**pptr-2 Serine/threonine protein phosphatase 2A regulatory subunit, Caenorhabditis elegans**

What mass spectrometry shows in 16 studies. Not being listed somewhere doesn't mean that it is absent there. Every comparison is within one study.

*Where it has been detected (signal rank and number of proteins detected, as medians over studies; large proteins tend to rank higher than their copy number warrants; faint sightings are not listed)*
embryo [rank 730 of 1900 (1 study)]
young adult [rank 1900 of 4900 (1 study)]
whole animal [rank 2100 of 5000 (3 studies, 1800 to 2300)]
dauer larva [rank 1600 of 3100 (1 study)]
whole body [rank 2300 of 4900 (4 studies, 1100 to 2900)]
whole organism [rank 2200 of 4500 (5 studies, 1900 to 2300)]

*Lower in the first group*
whole daf-2(e1370) mutant Caenorhabditis elegans larvae | L3 larvae (exiting dauer) vs dauer larvae | 2.5-fold (n=3)

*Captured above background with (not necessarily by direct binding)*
streptavidin pull-downs of biotinylated proteins from whole Caenorhabditis elegans animals | DAF-16::TurboID pull-down vs control line pull-down, wild-type background | quantified only in DAF-16 wild type (n=3)
streptavidin pull-downs of biotinylated proteins from whole Caenorhabditis elegans animals | DAF-16::TurboID pull-down in daf-2(e1370) vs control line pull-down | quantified only in DAF-16 daf-2 (n=3)